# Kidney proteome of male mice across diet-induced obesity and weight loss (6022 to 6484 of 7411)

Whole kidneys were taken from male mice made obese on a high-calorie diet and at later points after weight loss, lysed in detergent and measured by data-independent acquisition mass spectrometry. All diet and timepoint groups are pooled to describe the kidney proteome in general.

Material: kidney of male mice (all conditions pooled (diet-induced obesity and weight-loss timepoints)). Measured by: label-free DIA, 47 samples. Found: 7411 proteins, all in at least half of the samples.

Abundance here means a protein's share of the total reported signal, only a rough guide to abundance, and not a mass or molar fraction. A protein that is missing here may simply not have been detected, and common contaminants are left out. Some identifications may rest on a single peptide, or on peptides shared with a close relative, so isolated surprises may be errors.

gene	amount (ppm)
D3Ertd751e	4.1
Kazn	4.1
Map2k3	4.1
Mtmr11	4.1
Ercc3	4.1
Ddx50	4.1
Ugt1a2	4.1
Micall1	4.1
Herpud2	4.1
Adprm	4.1
Aven	4.1
Bcas3	4.1
Nbea	4.1
Pax8	4.1
Cox10	4.1
Nip7	4.1
Carmil3	4.1
Snx24	4.1
Gtpbp3	4.1
Taar6	4.1
Pomt1	4.1
Ddhd2	4.1
Gnl3	4.1
Spart	4.1
Slc35e1	4.1
Mbl2	4.1
Fam185a	4.1
Tsr1	4.1
Ighv1-84	4.1
Tcea3	4.1
Afap1l2	4.1
Adck2	4.1
Col11a2	4.1
Ift20	4.1
Capn5	4.1
Nxt2	4
Pi4k2b	4
Tbc1d14	4
Med1	4
Pwp2	4
Slc36a1	4
Casp1	4
Plcd3	4
Rrp1	4
Il6st	4
Fam76a	4
Bspry	4
Mtmr3	4
F13b	4
Zfyve16	4
Ift74	4
Lsm14b	4
Celf2	4
Pcsk1n	4
Scyl3	4
Rhbdd2	4
Ric1	4
Atp13a3	4
Grk6	4
Hat1	4
Ppm1l	4
Pcnt	4
Cactin	4
Pbxip1	4
Ddx28	4
Mtus1	4
Tek	4
Tmem123	4
Rab11fip2	4
Slc4a2	4
Fbxl8	4
Zfyve19	4
Pold2	4
Cbr2	4
Trmt1l	4
Tlcd4	4
Ints6	4
Telo2	3.9
Agap3	3.9
Srek1	3.9
Gpn1	3.9
Tyw1	3.9
Ggh	3.9
Sin3a	3.9
Vav1	3.9
Itm2c	3.9
Ube2l6	3.9
Rhod	3.9
Piezo1	3.9
Rabepk	3.9
Wdr41	3.9
Syn2	3.9
Wdr73	3.9
Naa16	3.9
Ccpg1	3.9
Mon1b	3.9
Tut7	3.9
Armt1	3.9
Ptgfrn	3.9
Micu2	3.9
Sdk2	3.9
Shc1	3.9
Apc	3.9
Ap5b1	3.9
Leng8	3.9
Slc43a3	3.9
Soat1	3.9
Map1lc3a	3.9
Sike1	3.8
Dcaf1	3.8
Fzd7/Fzd2	3.8
Hps4	3.8
Tmem63a	3.8
Rmnd5a	3.8
Nf1	3.8
Uvrag	3.8
Tbce	3.8
Tor2a	3.8
Nr2f6	3.8
Tom1l1	3.8
Jak2	3.8
Chlsn	3.8
Cbl	3.8
Erich4	3.8
Nt5c1b	3.8
Trpm7	3.8
Ddx56	3.8
Odc1	3.8
Cyth1	3.8
Borcs8	3.8
Clec10a	3.8
Vmac	3.8
Katnal1/Katna1	3.8
Cyb5r4	3.8
Efnb2	3.8
Slc43a1	3.8
Jpt1	3.8
Spats2	3.8
Bbs9	3.8
Bcl2l2	3.8
Ascc2	3.7
Trank1	3.7
Prss53	3.7
Irak4	3.7
Cyhr1	3.7
Ltf	3.7
Dcun1d2	3.7
Cep131	3.7
Ncaph	3.7
Elp4	3.7
Poglut2	3.7
Kit	3.7
Cdc42bpa	3.7
Usp25	3.7
Fbxo21	3.7
Smyd3	3.7
Plekhd1	3.7
Cenpa	3.7
Itgb3	3.7
Nob1	3.7
Ccdc9	3.7
Dab2ip	3.7
Arhgap42	3.7
Cdh11	3.7
Hs2st1	3.7
Smg7	3.7
Galnt7	3.7
Dohh	3.7
Nek10	3.7
Kif16b	3.7
Kank4	3.7
Ctnnal1	3.7
Pax2/Pax5	3.7
Rilp	3.7
Rbm22	3.7
Mapk8ip3	3.7
Il16	3.7
Rab3il1	3.6
Myh4	3.6
Ptcd1	3.6
Angptl2	3.6
Cfap298	3.6
Dvl2	3.6
Suz12	3.6
Adgrl4	3.6
Entpd4	3.6
Atg12	3.6
Sypl2	3.6
Txlng	3.6
Ubr1	3.6
Tubgcp3	3.6
Lrch3	3.6
Dync2li1	3.6
Aatf	3.6
Gpat4	3.6
Smg9	3.6
Obp1b	3.6
Pcsk5	3.6
Isg20l2	3.6
Fyn	3.6
Wdr20	3.6
Dph6	3.6
Map3k20	3.6
Arhgap6	3.6
Ap4s1	3.6
Ubap1	3.6
Utp20	3.6
Dido1	3.6
Rfc3	3.6
Abhd13	3.6
Slc23a2	3.6
Slc20a2	3.6
Abcc10	3.6
Elmo1	3.6
Cc2d1a	3.6
Rap1gap2	3.6
Utp4	3.5
Dcp1a	3.5
Leo1	3.5
Vstm4	3.5
Gpx7	3.5
Aasdhppt	3.5
Kat8	3.5
Atp8a1	3.5
Scrn1	3.5
Kat2b	3.5
Nos3	3.5
Pign	3.5
Tcaf2	3.5
Ddx20	3.5
Cldn5	3.5
Msh6	3.5
Slu7	3.5
Kif1c	3.5
Stn1	3.5
Rab31	3.5
Aire	3.5
Ocrl	3.5
Ppp2r3d	3.5
Grik2/Grik1/Grik5/…	3.5
Lhpp	3.5
Postn	3.4
Pou2f1	3.4
Perp	3.4
Xiap	3.4
Pi4kb	3.4
Kctd10	3.4
Ctnna3	3.4
Ncoa3	3.4
Slco2b1	3.4
Rtf1	3.4
Lrp11	3.4
Serf2	3.4
Golga3	3.4
Frem2	3.4
Xpr1	3.4
Pogz	3.4
Arhgap35	3.4
Cdc42se2	3.4
Phldb1	3.4
Med14	3.4
Sipa1	3.4
Phf6	3.4
Cnksr3	3.4
Marchf6	3.4
Klc3	3.4
Tlk2	3.4
Pop4	3.4
Pld1	3.4
Arap3	3.4
Pusl1	3.4
Abi3	3.4
Ift140	3.3
Mcf2l	3.3
Ip6k1	3.3
Plekhm1	3.3
Malt1	3.3
Rbm5	3.3
Kcnab2	3.3
Recql5	3.3
Adar	3.3
Tmem231	3.3
Rsrc1	3.3
Rxrb	3.3
Tead1/Tead3/Tead4	3.3
Stxbp4	3.3
Abca13	3.3
Ltn1	3.3
Acvr2a	3.3
Crp	3.3
Rbpj	3.3
Kif5c	3.3
Tbc1d7	3.3
Kdm1b	3.3
Kiaa1671	3.3
Lrrc41	3.3
Bin2	3.3
Ikbip	3.3
Ap1g2	3.3
Nexn	3.3
Eef1a2	3.3
Acacb	3.3
Ddx54	3.3
Strbp	3.3
Taf6	3.3
Xpc	3.3
Thada	3.3
Spon1	3.3
Fhod3	3.2
Rgs10	3.2
Fgd5	3.2
Ncoa2	3.2
Hpdl	3.2
Fam13a	3.2
Trim12a	3.2
Egflam	3.2
Cep68	3.2
Fam177a1	3.2
Eif4ebp2	3.2
Pgm2l1	3.2
Arhgef17	3.2
Cdadc1	3.2
Cemip2	3.2
Gtf2e1	3.2
Ppfibp2	3.2
Tceal5	3.2
Mepce	3.2
Map2k5	3.2
Acot6	3.2
Mthfd2l	3.2
Srbd1	3.2
Rnf170	3.2
Dsg2	3.2
Syngr3	3.2
Tnpo2	3.2
Polr3b	3.2
Notch2	3.2
Mon1a	3.2
P3h1	3.2
Ppp1r11	3.2
Septin5	3.2
Arrb2	3.2
Nmd3	3.2
Shroom2	3.2
Steep1	3.2
Jmjd7	3.2
Rbm4b	3.2
Rtn1	3.2
Prkd3	3.2
Golim4	3.2
Q3U595	3.2
Abcb11	3.2
Snupn	3.2
Atg4c	3.1
Thg1l	3.1
Ccdc85c	3.1
Cttnbp2nl	3.1
Jmjd6	3.1
Papola	3.1
Dnlz	3.1
Ift27	3.1
Pde4d	3.1
Wdr75	3.1
Sh3d19	3.1
Rasa3	3.1
Crtap	3.1
Nhej1	3.1
Bbs2	3.1
Dus2	3.1
Rab11a	3.1
Yeats4	3.1
Lcorl	3.1
Ca13	3.1
Pigl	3.1
Robo2	3.1
Adcy9	3.1
Ino80	3.1
Lgr4	3.1
Tbc1d12	3.1
Polr3d	3.1
Dtna	3.1
Otud4	3.1
Gmfg	3.1
Faim	3.1
Rfesd	3.1
Ttyh3	3.1
Smad5	3.1
Smarcd1	3.1
Mmrn1	3.1
Orc5	3
Utp6	3
Arhgap22	3
Igfals	3
Dock4	3
Utp15	3
Usf2	3
Stk11ip	3
Add2	3
Utp14a	3
Nphp3	3
Ttc39b	3
Ppp1r14b	3
Usp34	3
Pikfyve	3
Map2	3
Terf2	3
Zc3h4	3
Lgals8	3
Znf787	3
Arl6ip4	3
Q8R092	3
Zyg11b	3
Ints8	3
Sparc	3
Flcn	3
Tbc1d24	3
Spin1	3
Llgl1	3
Wdr59	3
Fbxo30	3
Ulk3	3
Mau2	3
Hps3	3
Flt1	3
Stxbp5l	2.9
Ppip5k1	2.9
Ptpn3	2.9
Dennd3	2.9
Focad	2.9
Rbbp6	2.9
Igkv2-112	2.9
Dnajc22	2.9
Tab2	2.9
Evc	2.9
Serinc3	2.9
Tssc4	2.9
Dgkq	2.9
Sdhaf3	2.9
Stra6l	2.9
Tmem59	2.9
Med8	2.9
Pou3f3	2.9
Armc6	2.9
Mettl1	2.9
Ints12	2.9
Iqsec1	2.9
Mthfd1l	2.9
Mettl16	2.9
Ap5z1	2.9
Rrp7a	2.9
Rftn1	2.9
Pam	2.9
Mrs2	2.9
Thap11	2.9
Zswim8	2.9
Egfl7	2.9
Pom121	2.9
Smpdl3b	2.9
Paxip1	2.9
Nom1	2.9
Palmd	2.9
Med29	2.8
Unc93b1	2.8